== Whole-cell proteome of human OVCAR-8 ovarian cancer cells carrying a control guide (1 to 548 of 6036) ==

OVCAR-8 is a human high-grade serous ovarian carcinoma cell line. These cells were transduced with Cas9 and a guide RNA against GAL4, a yeast gene with no human target, which serves as a non-targeting CRISPR control. Whole cells were lysed and digested for label-free proteomics.

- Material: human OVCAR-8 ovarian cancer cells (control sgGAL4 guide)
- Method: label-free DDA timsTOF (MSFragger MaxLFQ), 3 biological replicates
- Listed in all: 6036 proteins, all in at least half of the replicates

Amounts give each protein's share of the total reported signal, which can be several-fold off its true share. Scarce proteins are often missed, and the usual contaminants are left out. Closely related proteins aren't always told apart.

rank	gene	amount (%)
1	H2AC18	1.5
2	ACTB	1.2
3	GAPDH	0.94
4	ACTA2	0.76
5	H2BC26	0.71
6	H2AZ1	0.7
7	EEF1A1	0.68
8	TUBA1C	0.66
9	PLOD2	0.62
10	PFN1	0.58
11	ENO1	0.51
12	CFL1	0.48
13	HSP90AA1	0.47
14	RPS27A	0.46
15	TPI1	0.42
16	ANXA2	0.41
17	YWHAE	0.4
18	NPM1	0.37
19	VIM	0.36
20	RPLP1	0.35
21	TUBB	0.34
22	HSP90AB1	0.33
23	TMSB10	0.33
24	EZR	0.32
25	PPIA	0.32
26	TUBB2B	0.31
27	PKM	0.31
28	HSPA8	0.31
29	YWHAZ	0.3
30	H4C1	0.3
31	RPL31	0.28
32	ACTN1	0.28
33	KRT18	0.28
34	HSPB1	0.28
35	TUBB6	0.27
36	TXN	0.27
37	LDHA	0.26
38	LDHB	0.25
39	HSPA1A	0.25
40	HNRNPA1	0.24
41	TUBA4A	0.23
42	GDI2	0.22
43	NME2	0.21
44	PTGES3	0.21
45	EEF2	0.21
46	CDK1	0.2
47	LGALS1	0.2
48	PGAM1	0.2
49	CLIC1	0.19
50	HNRNPA2B1	0.19
51	H2BC12	0.19
52	ANXA1	0.19
53	ALDOA	0.19
54	KRT8	0.18
55	HSPD1	0.18
56	RPS18	0.18
57	PSMC2	0.18
58	MYL6	0.18
59	GSTP1	0.18
60	LARS2	0.18
61	ANXA5	0.17
62	CORO1C	0.17
63	EEF1G	0.17
64	HSPA5	0.17
65	HSPE1	0.17
66	RPLP2	0.17
67	RPS10	0.17
68	HNRNPK	0.17
69	FLNC	0.16
70	PRDX1	0.16
71	HNRNPC	0.16
72	MIF	0.16
73	TUFM	0.16
74	TMSB4X	0.16
75	NXF1	0.15
76	HNRNPF	0.15
77	GLO1	0.15
78	SET	0.15
79	CLTC	0.15
80	UCHL1	0.15
81	HMGA1	0.15
82	H1-5	0.15
83	BANF1	0.15
84	SLC25A5	0.14
85	PGK1	0.14
86	RPS5	0.14
87	VDAC1	0.14
88	EIF5A	0.13
89	MYH9	0.13
90	H1-4	0.13
91	TUBB4A	0.13
92	HMGB1	0.13
93	TUBB3	0.13
94	RPL23	0.13
95	RAN	0.13
96	CALR	0.13
97	NCL	0.13
98	LMNA	0.13
99	EEF1D	0.12
100	YWHAB	0.12
101	AHNAK	0.12
102	CANX	0.12
103	PTMA	0.12
104	HNRNPD	0.12
105	PRDX6	0.12
106	RPL12	0.12
107	RPS4X	0.12
108	UAP1	0.12
109	UBA1	0.12
110	SYNCRIP	0.12
111	HSPA9	0.11
112	MDH2	0.11
113	RPS25	0.11
114	ELP3	0.11
115	STMN1	0.11
116	NIN	0.11
117	STIP1	0.11
118	HSP90B1	0.11
119	DDX39B	0.11
120	TPM4	0.11
121	HNRNPH1	0.11
122	RPLP0	0.11
123	NCOR1	0.11
124	RPS7	0.1
125	WASF1	0.1
126	PCBP1	0.1
127	CALM1	0.1
128	ITPA	0.1
129	TKT	0.1
130	NME1	0.1
131	YWHAQ	0.1
132	RPS23	0.1
133	PABPC1	0.1
134	PHB1	0.1
135	TUBB4B	0.1
136	RPL6	0.099
137	RPL7	0.099
138	PDIA3	0.099
139	P4HB	0.098
140	EEF1B2	0.097
141	DBI	0.097
142	HNRNPU	0.096
143	ANXA6	0.095
144	H3C1	0.095
145	PCNA	0.095
146	FAU	0.094
147	CCT5	0.094
148	PTBP1	0.094
149	FKBP1A	0.094
150	FABP5	0.093
151	KPNB1	0.092
152	ATP5F1B	0.092
153	RNASEH2A	0.092
154	SFN	0.092
155	DST	0.091
156	SOD1	0.091
157	S100A6	0.091
158	RPL19	0.09
159	RPL10A	0.09
160	TXNDC5	0.09
161	LRRC59	0.09
162	HNRNPM	0.09
163	ALDOC	0.089
164	PAICS	0.089
165	PCBP2	0.089
166	RPS3A	0.088
167	FLNB	0.088
168	PEBP1	0.087
169	RPL29	0.087
170	HNRNPAB	0.087
171	PPA1	0.086
172	CUTA	0.086
173	TAGLN2	0.086
174	S100A11	0.086
175	RPS16	0.086
176	NACA	0.085
177	RHOBTB3	0.085
178	PRPF8	0.085
179	FKBP4	0.085
180	TMPO	0.084
181	AARS2	0.083
182	CCT2	0.083
183	RPL7A	0.083
184	RPS13	0.083
185	RPL17	0.082
186	TCP1	0.082
187	PNP	0.082
188	ERP29	0.082
189	PRDX3	0.081
190	FAF1	0.081
191	SUMO2	0.08
192	NOL11	0.08
193	SUB1	0.079
194	SLC25A3	0.079
195	RPS2	0.079
196	RPL27A	0.079
197	RAB1B	0.078
198	HINT1	0.078
199	HNRNPA3	0.078
200	BLTP3A	0.078
201	PHB2	0.078
202	IPO5	0.078
203	PHGDH	0.078
204	MATR3	0.077
205	HDGF	0.077
206	GSPT2	0.076
207	RPS19	0.076
208	TPT1	0.076
209	XRCC5	0.076
210	PA2G4	0.076
211	RPL3	0.076
212	H3-7	0.075
213	SRSF3	0.075
214	RPL11	0.074
215	GLRX3	0.074
216	FASN	0.074
217	ACTG1	0.074
218	VAPA	0.073
219	CLIC4	0.073
220	ALDH18A1	0.073
221	RPS9	0.072
222	ACTN4	0.072
223	RPL4	0.072
224	FUS	0.072
225	PFKP	0.072
226	GPI	0.072
227	PARP1	0.072
228	RPA3	0.072
229	CKB	0.072
230	H2BC20P	0.071
231	EHMT1	0.071
232	TRIM28	0.071
233	RAD23B	0.071
234	RPL15	0.071
235	IL18	0.071
236	CDC37	0.07
237	CALU	0.07
238	XRCC6	0.07
239	ARF1	0.07
240	RPS15	0.07
241	VIRMA	0.07
242	CAPZA1	0.069
243	WASHC4	0.069
244	AAR2	0.069
245	RPL8	0.069
246	PRKCSH	0.069
247	PPP1CA	0.069
248	C1QBP	0.069
249	RPN1	0.068
250	TALDO1	0.068
251	PGRMC1	0.068
252	PRKDC	0.068
253	ILF2	0.068
254	RPSA	0.068
255	HSPA4	0.068
256	PRDX5	0.067
257	PTMS	0.067
258	CCT3	0.067
259	CCT6A	0.067
260	PARK7	0.067
261	RAB7A	0.067
262	RACK1	0.066
263	RPS21	0.066
264	RABGEF1	0.066
265	NAP1L1	0.066
266	CARHSP1	0.066
267	GANAB	0.066
268	CLIP1	0.065
269	HSPH1	0.065
270	PDIA6	0.065
271	RPS17	0.065
272	U2AF2	0.064
273	PSMA5	0.064
274	NUDC	0.064
275	ALYREF	0.064
276	DNAJA1	0.064
277	RPL5	0.064
278	RANBP1	0.064
279	SSBP1	0.064
280	HNRNPL	0.063
281	RPL18	0.063
282	SRSF1	0.062
283	RHOA	0.062
284	RAP1B	0.062
285	RPS3	0.062
286	YBX1	0.062
287	SUMF2	0.061
288	ATP5F1A	0.061
289	CAP1	0.061
290	LRPPRC	0.061
291	RPS20	0.061
292	VCP	0.061
293	DDX21	0.061
294	DGKA	0.061
295	RPL26	0.061
296	IMPDH2	0.06
297	CNN3	0.06
298	ESD	0.06
299	FIG4	0.06
300	IARS1	0.06
301	RPS29	0.06
302	PSME1	0.06
303	YWHAG	0.059
304	RPL23A	0.059
305	MTPN	0.059
306	ARPC1B	0.059
307	DUSP23	0.059
308	SOD2	0.059
309	ACTR3	0.059
310	RPL9	0.059
311	BTF3	0.059
312	HMGB2	0.059
313	PLIN3	0.058
314	URB1	0.058
315	SSB	0.058
316	ACLY	0.058
317	RPL13	0.058
318	VDAC2	0.058
319	SERPINH1	0.057
320	MDH1	0.057
321	MTHFD1	0.057
322	RPL27	0.057
323	FLNA	0.057
324	IGF2BP1	0.057
325	GYS1	0.057
326	DHRS7	0.057
327	PYGL	0.056
328	MSN	0.056
329	CPSF7	0.056
330	OTUB1	0.056
331	CAPN1	0.056
332	RARS1	0.056
333	RPS12	0.056
334	PSMD1	0.056
335	APRT	0.055
336	CDC42	0.055
337	ACOT7	0.055
338	ATL3	0.055
339	RPL34	0.055
340	PSMB5	0.055
341	VAT1	0.055
342	PSMA6	0.055
343	EIF4A1	0.055
344	CS	0.055
345	TXNRD1	0.055
346	ILF3	0.055
347	CTTN	0.054
348	BASP1	0.054
349	SHMT2	0.054
350	CACYBP	0.054
351	EIF2S1	0.053
352	EIF2S3	0.053
353	TLN1	0.053
354	RPS8	0.053
355	CCT8	0.053
356	RTN4	0.053
357	BCAT1	0.053
358	RPS28	0.053
359	FBL	0.053
360	DHX9	0.052
361	TBCA	0.052
362	UBE2V2	0.052
363	UBE2L3	0.052
364	SNRPD3	0.052
365	WDR77	0.052
366	GSTO1	0.052
367	SRSF2	0.052
368	ARHGDIA	0.052
369	PPP2R1A	0.051
370	DHX35	0.051
371	MTAP	0.051
372	AKR1B1	0.051
373	FKBP3	0.051
374	PSIP1	0.051
375	ENO2	0.051
376	DOCK5	0.051
377	DARS1	0.051
378	RPS27L	0.051
379	VPS13A	0.05
380	DYNLL1	0.05
381	KHDRBS1	0.05
382	NUDT21	0.05
383	EPB41L5	0.05
384	DDT	0.05
385	SPTAN1	0.05
386	DNM2	0.05
387	WARS1	0.05
388	AHCY	0.05
389	OLA1	0.05
390	RPL14	0.05
391	CARM1	0.049
392	VPS29	0.049
393	PLEC	0.049
394	SNRPD2	0.049
395	PSMC3	0.049
396	RANBP2	0.049
397	RPL24	0.049
398	PSMA2	0.049
399	RBBP7	0.048
400	CFL2	0.048
401	RPS27	0.048
402	PPIF	0.048
403	VCL	0.048
404	DDX1	0.048
405	RUVBL1	0.048
406	UMPS	0.047
407	RPL18A	0.047
408	ACTA1	0.047
409	AIMP1	0.047
410	CD44	0.047
411	EEF1A2	0.047
412	EIF3I	0.047
413	RPS14	0.047
414	CMPK1	0.046
415	UBE2N	0.046
416	SAR1A	0.046
417	BZW2	0.046
418	G3BP1	0.046
419	KBTBD3	0.046
420	LMNB1	0.046
421	EIF3G	0.046
422	RPS24	0.046
423	NT5E	0.046
424	CBX3	0.046
425	CKAP4	0.046
426	PSMA3	0.046
427	AK2	0.046
428	NANS	0.046
429	ANP32A	0.046
430	RPS15A	0.045
431	RAC1	0.045
432	HNRNPDL	0.045
433	S100A13	0.045
434	KHSRP	0.045
435	TPD52L2	0.045
436	PPP2CB	0.045
437	PSMB4	0.045
438	CCT7	0.045
439	PPIB	0.045
440	PAPSS1	0.044
441	NONO	0.044
442	TPP2	0.044
443	RNH1	0.044
444	HADHB	0.044
445	MAP4	0.044
446	PSME2	0.044
447	ATP5F1C	0.044
448	HPRT1	0.044
449	CYB5B	0.044
450	RPL22	0.044
451	GPX1	0.044
452	UBE2I	0.043
453	MYO1C	0.043
454	HSPA4L	0.043
455	QARS1	0.043
456	WDR1	0.043
457	ARF4	0.043
458	CTSB	0.043
459	RAB10	0.043
460	CCT4	0.043
461	GNB1	0.043
462	RPN2	0.043
463	EIF4H	0.043
464	LIMA1	0.043
465	HIKESHI	0.043
466	NAP1L4	0.042
467	PDIA4	0.042
468	PDCD5	0.042
469	CSE1L	0.042
470	EIF3A	0.042
471	STX7	0.042
472	SFPQ	0.042
473	ACTR2	0.042
474	YWHAH	0.042
475	ATP1B3	0.042
476	GOT2	0.042
477	ANP32B	0.042
478	APEX1	0.041
479	NDUFAB1	0.041
480	RPL28	0.041
481	HMOX2	0.041
482	ST13	0.041
483	CSRP1	0.041
484	ERH	0.041
485	HADHA	0.041
486	DAZAP1	0.041
487	NUTF2	0.04
488	UBE2K	0.04
489	RPL35	0.04
490	CAPG	0.04
491	GNB2	0.04
492	EFTUD2	0.04
493	SH3BGRL3	0.04
494	RAE1	0.04
495	SDHA	0.04
496	GARS1	0.04
497	ARMCX1	0.04
498	MAPRE1	0.04
499	GAR1	0.04
500	NUDT5	0.04
501	NCKAP1	0.039
502	RAB11B	0.039
503	PSMA7	0.039
504	SUCLG1	0.039
505	RPS6	0.039
506	DYNC1H1	0.039
507	FSCN1	0.039
508	SRI	0.039
509	SEPTIN7	0.039
510	PSMA1	0.039
511	S100A10	0.039
512	TARDBP	0.038
513	SRSF9	0.038
514	CCS	0.038
515	PICALM	0.038
516	EIF6	0.038
517	EIF4A3	0.038
518	SEPTIN2	0.038
519	COX4I1	0.038
520	MACROH2A1	0.038
521	GSTM3	0.038
522	NASP	0.038
523	MYL12B	0.038
524	XPO1	0.037
525	NPEPPS	0.037
526	CAVIN1	0.037
527	ELOC	0.037
528	GPRC5A	0.037
529	PUF60	0.037
530	RAB2A	0.037
531	RPS11	0.037
532	ATP1A1	0.037
533	SRSF7	0.037
534	SERBP1	0.037
535	CNBP	0.037
536	H1-2	0.037
537	NUP210	0.037
538	GSPT1	0.037
539	OASL	0.037
540	USP5	0.037
541	SNU13	0.037
542	LRCH3	0.037
543	CHD8	0.037
544	RPL21	0.037
545	CSTB	0.037
546	PABPC4	0.036
547	EIF3E	0.036
548	SNRPG	0.036

Histones, cytoplasmic actin, GAPDH, elongation factor 1-alpha and tubulins lead the list, as expected for a proliferating cell line. Vimentin sits alongside keratin 18, consistent with the mixed epithelial and mesenchymal character of OVCAR-8.